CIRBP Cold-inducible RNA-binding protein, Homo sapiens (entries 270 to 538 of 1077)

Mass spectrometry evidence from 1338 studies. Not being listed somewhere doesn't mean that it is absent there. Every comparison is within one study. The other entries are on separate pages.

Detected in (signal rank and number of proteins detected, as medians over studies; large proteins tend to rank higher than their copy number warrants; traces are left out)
• KCNR cells: #1500 of 8700 (1 study)
• skin fibroblasts: #1000 of 4100 (8 studies, middle half 850 to 1200)
• KM12SM cells: #1300 of 6700 (1 study)
• Huh7 cells: #1300 of 7300 (10 studies, middle half 890 to 2900)
• epithelial cells: #840 of 2900 (1 study)
• dermal fibroblasts: #1200 of 5300 (10 studies, middle half 1100 to 1600)
• H1975 cells: #870 of 3000 (1 study)
• cardiac microtissue: #910 of 3300 (1 study)
• myotubes: #960 of 3700 (2 studies, 450 to 1500)
• pericytes (Homo sapiens with Human immunodeficiency virus 1 with Severe acute respiratory syndrome coronavirus 2): #1300 of 6500 (1 study)
• brainstem organoids: #880 of 3000 (1 study)
• DKFZ-BT40 cells: #1200 of 5600 (1 study)
• naive B cells: #920 of 3300 (2 studies, 570 to 1300)
• microglia: #1400 of 7200 (1 study)
• adrenal medulla: #800 of 2400 (1 study)
• glomeruli: #650 of 1600 (3 studies, 440 to 770)
• colorectal adenoma: #1200 of 5200 (2 studies, 1000 to 1300)
• LS174T cells: #1100 of 4700 (2 studies)
• lentoid bodies: #1500 of 8700 (1 study)
• CD8+ T cell clones: #870 of 2800 (1 study)
• RPE1 cells: #900 of 3000 (5 studies, 540 to 1200)
• aortic valve: #1000 of 3800 (1 study)
• umbilical vein endothelial cells: #1200 of 5400 (5 studies, 850 to 1500)
• HFF-1 cells (Homo sapiens with Monkeypox virus): #910 of 3000 (1 study)
• SCaBER cells: #1200 of 5400 (1 study)
• Jurkat cells: #1200 of 5600 (19 studies, middle half 860 to 1600)
• iPSC-derived cardiomyocyte differentiation culture: #1100 of 4400 (1 study)
• A673 cells: #1300 of 5900 (2 studies, 930 to 1600)
• synovial membrane: #1400 of 7000 (1 study)
• astrocytes (Homo sapiens with Human immunodeficiency virus 1 with Severe acute respiratory syndrome coronavirus 2): #1200 of 5600 (1 study)
• HFFF-TERT fibroblasts (Homo sapiens with human cytomegalovirus): #1300 of 5800 (1 study)
• esophagus: #1100 of 4600 (4 studies, 660 to 3800)
• circulating osteoprogenitor cells: #890 of 2900 (1 study)
• HT-1080 cells: #1200 of 5000 (5 studies, 660 to 2300)
• cerebral cortex: #1200 of 5500 (5 studies, 190 to 2100)
• A549 cells (Homo sapiens with Influenza A virus): #1400 of 7100 (4 studies, 880 to 2500)
• Ewing sarcoma cells: #1400 of 7300 (1 study)
• adrenal gland: #1300 of 6300 (3 studies, 1200 to 2200)
• peripheral blood leukemia cells: #1300 of 5600 (3 studies, 1100 to 1600)
• ARPE-19 cells: #1400 of 6600 (2 studies, 1300 to 1400)
• HCT116 cells: #1200 of 5400 (31 studies, middle half 770 to 1600)
• differentiated neural progenitor cells: #1300 of 5900 (1 study)
• pancreas: #1000 of 3600 (6 studies, 570 to 1300)
• hepatic stellate cells: #1300 of 6400 (1 study)
• MIA PaCa-2 cells: #1200 of 5200 (12 studies, middle half 910 to 1300)
• pancreatic β-like cell spheroids: #820 of 2400 (1 study)
• synovial fibroblasts: #1100 of 4100 (2 studies, 490 to 1700)
• A1847 cells: #1100 of 4400 (1 study)
• A431 cells: #1500 of 7900 (3 studies, 1000 to 2000)
• kidney: #840 of 2500 (7 studies, 610 to 1600)
• NCI-H1975 cells: #1300 of 5500 (2 studies, 1000 to 1500)
• right atrial appendage: #1100 of 3900 (1 study)
• iPS cells: #990 of 3400 (5 studies, 640 to 1500)
• PC-3 cells: #1400 of 6400 (9 studies, middle half 1100 to 1400)
• OCI-Ly1 cells: #1500 of 7900 (1 study)
• U251 cells: #1300 of 5400 (3 studies, 1200 to 1500)
• gastric cancer cell lines: #1500 of 7500 (1 study)
• SKM-1 cells: #1300 of 6000 (1 study)
• umbilical cord blood: #810 of 2200 (1 study)
• KGN cells: #1100 of 4100 (3 studies, 1000 to 1300)
• bile duct: #910 of 2800 (2 studies, 530 to 1300)
• acute myeloid leukemia cells: #1100 of 4300 (1 study)
• adipose tissue mast cells: #950 of 3000 (1 study)
• hTERT RPE-1 cells: #1500 of 7100 (3 studies, 570 to 2600)
• NCI-H2030 cells: #1300 of 5600 (2 studies, 820 to 1800)
• epidermis: #830 of 2200 (2 studies, 400 to 1200)
• bone marrow mesenchymal stromal cells: #1200 of 4800 (2 studies, 870 to 1600)
• embryonic stem cells: #1500 of 7100 (6 studies, 860 to 2500)
• glomerulus: #750 of 1800 (4 studies, 710 to 880)
• gingival fibroblasts (Homo sapiens with Human alphaherpesvirus 1): #1300 of 5200 (1 study)
• HepG2 cells: #1300 of 5800 (21 studies, middle half 1000 to 1800)
• ReN-derived astrocytes: #850 of 2300 (1 study)
• liver sinusoidal endothelial cells: #1500 of 6800 (1 study)
• iPSC-derived skeletal muscle cells: #610 of 1200 (1 study)
• spinal cord: #510 of 820 (1 study)
• granulosa cells: #1100 of 4000 (4 studies, 550 to 1500)
• jejunal enterocytes: #1400 of 6200 (1 study)
• lung adenocarcinoma cells: #1500 of 7100 (2 studies, 500 to 2500)
• SUP-T1 cells: #940 of 2700 (2 studies, 900 to 980)
• OVSAHO cells: #1300 of 5000 (1 study)
• iPSC-derived microglia: #1500 of 6500 (3 studies, 1400 to 2400)
• HCT-15 cells: #1400 of 5900 (2 studies, 1300 to 1500)
• MRC-5 cells: #1300 of 4700 (2 studies, 820 to 1700)
• brown adipocytes: #1000 of 3100 (1 study)
• OMM2.3 cells: #1000 of 3300 (1 study)
• breast lobules: #550 of 900 (1 study)
• KMS-34 cells: #1200 of 4700 (1 study)
• HGEK-16 gingival keratinocytes (Homo sapiens with Aggregatibacter aphrophilus with Aggregatibacter actinomycetemcomitans): #1100 of 3300 (1 study)
• skeletal muscle: #930 of 2600 (12 studies, middle half 740 to 1200)
• PEER cells: #1100 of 3400 (1 study)
• esophageal epithelium: #920 of 2500 (1 study)
• kidney tubulointerstitium: #1500 of 6800 (1 study)
• AML cells: #1400 of 5800 (4 studies, 690 to 2300)
• dorsolateral prefrontal cortex: #990 of 2800 (1 study)
• amygdala: #770 of 1700 (1 study)
• Ewing sarcoma xenograft tumors (Homo sapiens with Mus musculus): #1400 of 5600 (1 study)
• CD34+ bone marrow cells: #1200 of 4100 (1 study)
• cardiac fibroblasts: #1100 of 3200 (2 studies, 810 to 1300)
• coronary artery smooth muscle cells: #1100 of 3600 (2 studies, 1100 to 1200)
• lung tumor: #1300 of 4700 (5 studies, 860 to 2300)
• kidney cortex: #1000 of 3100 (3 studies, 490 to 1600)
• luminal progenitor cells: #1400 of 5800 (1 study)
• olfactory neuroepithelial cells: #1000 of 2900 (1 study)
• iPSC-derived myoblasts: #1400 of 5700 (1 study)
• middle temporal gyrus: #1100 of 3200 (1 study)
• HCC1937 cells: #1200 of 4100 (1 study)
• SK-OV-3 cells: #1100 of 3400 (6 studies, 420 to 2200)
• paraganglioma: #1100 of 3500 (1 study)
• LS1034 cells: #1700 of 7900 (1 study)
• pericytes: #1500 of 6500 (1 study)
• small airway: #970 of 2600 (1 study)
• colon: #1200 of 4300 (7 studies, 250 to 2700)
• PL-21 cells: #1400 of 5700 (1 study)
• THP-1 cells (Homo sapiens with Mycobacterium marinum): #1000 of 3100 (1 study)
• dermal lymphatic endothelial cells: #1300 of 4600 (1 study)
• LOUCY cells: #1200 of 3600 (1 study)
• A375R cells: #1400 of 5600 (1 study)
• astrocytes (Homo sapiens with Severe acute respiratory syndrome coronavirus 2): #1400 of 5600 (1 study)
• aortic endothelial cells: #1500 of 6100 (2 studies, 920 to 2100)
• oral squamous cell carcinoma: #1300 of 4600 (1 study)
• AGS cells: #1400 of 5300 (3 studies, 900 to 1500)
• memory T cells: #1400 of 5500 (1 study)
• HPB-ALL cells: #1100 of 3200 (1 study)
• KURAMOCHI cells: #1400 of 5100 (1 study)
• Kasumi-1 cells: #1400 of 5200 (2 studies, 1200 to 1600)
• OVCAR-8 cells: #1500 of 6000 (3 studies, 1200 to 3200)
• coronary artery endothelial cells: #1200 of 3900 (4 studies, 920 to 1500)
• BT40 cells: #1300 of 4600 (1 study)
• SK-N-SH cells (Homo sapiens with Severe acute respiratory syndrome coronavirus 2): #1300 of 4600 (1 study)
• HGEK-16 gingival keratinocytes (Homo sapiens with Aggregatibacter actinomycetemcomitans): #1100 of 3300 (1 study)
• CD8+ T cells: #1000 of 2600 (3 studies, 960 to 1900)
• mammary gland: #600 of 950 (1 study)
• PANC-1 and stellate cell co-culture: #920 of 2200 (1 study)
• DKFZ-BT66 cells: #1500 of 5700 (1 study)
• Hep3B2.1-7 cells: #1600 of 6600 (1 study)
• colon organoids: #1100 of 3300 (3 studies, 810 to 1600)
• LUHMES cells: #1400 of 4700 (2 studies, 1200 to 1600)
• dental pulp stem cells: #1300 of 4400 (1 study)
• bronchoalveolar lavage fluid: #880 of 2000 (1 study)
• colon goblet cells: #1600 of 6800 (1 study)
• T24 cells: #1300 of 4400 (4 studies, 440 to 1800)
• WI-38 cells: #1000 of 2500 (1 study)
• lymphoma cell lines: #1900 of 9100 (1 study)
• skeletal muscle myotubes: #1200 of 3400 (2 studies, 720 to 1600)
• heart: #1200 of 3500 (4 studies, 590 to 1500)
• IMR-90 cells: #1700 of 7500 (1 study)
• bone marrow plasma cells: #1400 of 4900 (2 studies, 820 to 2000)
• PLB-985 cells: #1500 of 5900 (1 study)
• NT2-D1 cells: #1400 of 4800 (1 study)
• osteosarcoma cells: #1700 of 7100 (1 study)
• hepatic progenitor cells: #1200 of 3400 (1 study)
• BLM cells: #1800 of 7700 (1 study)
• SEM cells: #1800 of 8100 (1 study)
• THP-1 cells: #1400 of 4400 (19 studies, middle half 1100 to 1700)
• T cells: #1200 of 3700 (7 studies, 530 to 1900)
• left ventricle myocardium: #1100 of 2700 (2 studies, 980 to 1100)
• sensorimotor cortex: #1200 of 3200 (1 study)
• QBI-293 cells: #1700 of 7000 (1 study)
• breast cell lines: #990 of 2300 (1 study)
• Hs 578T cells: #1500 of 5600 (2 studies, 1500 to 1600)
• cerebellar cortex: #690 of 1100 (2 studies, 370 to 1000)
• HEK293A cells: #1400 of 4400 (1 study)
• fibroblastic foci: #1100 of 2700 (1 study)
• HGEK-16 gingival keratinocytes (Homo sapiens with Aggregatibacter aphrophilus): #1200 of 3300 (1 study)
• Purkinje cells: #1200 of 3400 (1 study)
• NBL-S cells: #1300 of 3900 (1 study)
• MOLT-4 cells: #1500 of 5600 (2 studies, 1300 to 1800)
• right ventricle myocardium: #1100 of 2600 (1 study)
• JJN-3 cells: #1900 of 8400 (1 study)
• HepaRG cells: #1000 of 2400 (1 study)
• SW480 and SW620 cells: #1300 of 3700 (1 study)
• HEK293T cells (Homo sapiens with Human immunodeficiency virus 1): #620 of 890 (1 study)
• HFFF-TERT fibroblasts (Homo sapiens with Vaccinia virus): #1700 of 6900 (2 studies, 1400 to 2100)
• MDA-MB-435 cells: #940 of 2000 (1 study)
• kidney tubular epithelial cells: #2000 of 9200 (1 study)
• HaCaT cells: #1200 of 3200 (8 studies, middle half 1000 to 1900)
• choroid plexus organoids: #1700 of 6300 (1 study)
• myoblasts: #1200 of 3400 (1 study)
• vertebra: #1600 of 5700 (1 study)
• A375 cells: #1600 of 5900 (14 studies, middle half 1300 to 2200)
• monocyte-derived macrophages: #1500 of 5000 (8 studies, middle half 1100 to 2600)
• myoblasts (Homo sapiens with Zika virus): #1200 of 3300 (1 study)
• left ventricle: #1500 of 5000 (5 studies, 1100 to 2300)
• HFFF-TERT fibroblasts: #1800 of 6900 (2 studies, 1400 to 2100)
• Panc-1 cells: #1700 of 6200 (6 studies, 1200 to 3100)
• T2 cells: #1500 of 4700 (1 study)
• JHOC-5 cells: #1800 of 6900 (2 studies, 980 to 2500)
• menstrual blood-derived mesenchymal stem cells: #760 of 1300 (1 study)
• muscle-tendon tissue: #1200 of 3000 (1 study)
• melanoma: #1800 of 7300 (3 studies, 380 to 2500)
• enteroids: #1700 of 6300 (1 study)
• proximal tubular epithelial cells: #1700 of 6400 (1 study)
• motor cortex: #1200 of 3000 (1 study)
• HGEK-16 gingival keratinocytes: #1200 of 3100 (1 study)
• left atrium: #1600 of 5300 (1 study)
• A549-hACE2 cells (Homo sapiens with Severe acute respiratory syndrome coronavirus 2): #1800 of 6700 (1 study)
• AC16 cells (Homo sapiens with Severe acute respiratory syndrome coronavirus 2): #1400 of 4400 (1 study)
• P12-ICHIKAWA cells: #1200 of 3300 (1 study)
• induced regulatory T cells: #1300 of 3500 (1 study)
• BJ fibroblasts: #1100 of 2500 (1 study)
• A549-ACE2 cells: #1600 of 5700 (3 studies, 1000 to 2400)
• H1299 cells: #1900 of 7300 (3 studies, 1400 to 2200)
• regulatory T cells: #1200 of 3100 (1 study)
• 1321N1 cells: #2300 of 11000 (1 study)
• giant cell tumor of bone cells: #1800 of 7000 (1 study)
• A549-ACE2 cells (Homo sapiens with Severe acute respiratory syndrome coronavirus 2): #1600 of 5700 (3 studies, 1100 to 2600)
• pancreatic cancer cell lines: #1300 of 3500 (1 study)
• SIG-M5 cells: #1700 of 5800 (1 study)
• infrarenal aorta: #1100 of 2300 (1 study)
• lung: #1300 of 3400 (9 studies, middle half 1100 to 1400)
• aortic smooth muscle cells: #1600 of 5300 (1 study)
• tear fluid: #1200 of 3000 (5 studies, 1000 to 1500)
• NLF cells: #1300 of 3600 (1 study)
• MRC-5 cells (Homo sapiens with Simian adenovirus Y25 with Severe acute respiratory syndrome coronavirus 2): #1700 of 5900 (1 study)
• RKO cells: #1700 of 5900 (7 studies, 670 to 2200)
• exocrine pancreas parenchyma: #1100 of 2500 (1 study)
• HMy2.C1R cells: #1900 of 7700 (1 study)
• HFFF2 cells (Homo sapiens with Human betaherpesvirus 5): #1800 of 6800 (1 study)
• osteoblasts: #1900 of 7100 (1 study)
• skin organoid epidermis: #1900 of 7100 (1 study)
• SKOV3-IP1 cells: #1800 of 6300 (1 study)
• intestine: #1100 of 2400 (2 studies, 1000 to 1100)
• A549-hACE2 cells: #1800 of 6700 (1 study)
• keratinocytes: #1500 of 4300 (3 studies, 840 to 2800)
• astrocytes: #1400 of 4000 (3 studies, 1300 to 1500)
• GSC456 glioblastoma stem cells: #1900 of 7000 (1 study)
• SQ20B cells: #1300 of 3200 (1 study)
• OV231 cells: #1900 of 7200 (1 study)
• AML blasts: #1700 of 5800 (2 studies, 1200 to 2200)
• KYSE-270 cells: #2100 of 8300 (1 study)
• Expi293F cells: #1300 of 3400 (1 study)
• U937 cells: #1700 of 5400 (6 studies, 660 to 2600)
• HCA2 fibroblasts: #1000 of 2000 (1 study)
• MEG-01 cells: #2000 of 7300 (2 studies, 1600 to 2300)
• MCF7-TR cells: #820 of 1300 (1 study)
• WPMY-1 cells: #1300 of 3100 (1 study)
• CCRF-CEM cells: #1400 of 3600 (1 study)
• 293T cells (Homo sapiens with Severe acute respiratory syndrome coronavirus 2): #2000 of 7600 (1 study)
• epiretinal membrane: #780 of 1200 (1 study)
• fibroblasts (Homo sapiens with Human betaherpesvirus 5): #1900 of 6900 (1 study)
• 293T cells: #1700 of 5400 (2 studies, 1400 to 2000)
• foreskin fibroblasts: #2000 of 7200 (1 study)
• MDA-MB-231 cells: #1600 of 4600 (32 studies, middle half 1100 to 2100)
• naive T cells: #1700 of 5400 (1 study)
• HUVEC-CS cells: #1800 of 5900 (1 study)
• SUM159PT cells: #1700 of 5500 (5 studies, 590 to 1900)
• ALL-SIL cells: #1300 of 3300 (1 study)
• C-28/I2 cells: #1400 of 3800 (1 study)
• brainstem: #1500 of 4000 (1 study)
• U-87 MG cells: #2000 of 7400 (3 studies, 960 to 2200)
• BJ-5ta cells: #1900 of 6400 (1 study)
• bladder cancer cell lines: #1600 of 4900 (1 study)
• head and neck squamous cell carcinoma tumor: #2300 of 9200 (1 study)
• femoral artery: #1400 of 3600 (1 study)
• low-density neutrophils: #1300 of 3100 (1 study)
• triple-negative breast cancer cells: #1100 of 2300 (1 study)
• UT-7 cells: #1800 of 5900 (1 study)
• SF188 cells: #1300 of 2800 (1 study)
• podocytes: #1300 of 2900 (1 study)
• EOL-1 cells: #1800 of 5900 (1 study)
• iPSC-derived macrophages: #1600 of 4500 (4 studies, 620 to 2600)
• THP-1 macrophages: #1700 of 4800 (8 studies, middle half 1500 to 2100)
• A549 cells (Homo sapiens with Influenza B virus): #1800 of 5300 (1 study)
• bone marrow leukemic blasts: #1100 of 2200 (1 study)
• BT-549 cells: #1800 of 5900 (4 studies, 1400 to 2300)
• ACH-3P cells: #1200 of 2600 (1 study)
• Mono-Mac-6 cells: #1900 of 6000 (1 study)
• NIH:OVCAR-3 cells: #1700 of 4900 (1 study)
• 786-O cells: #1100 of 1900 (2 studies, 1000 to 1100)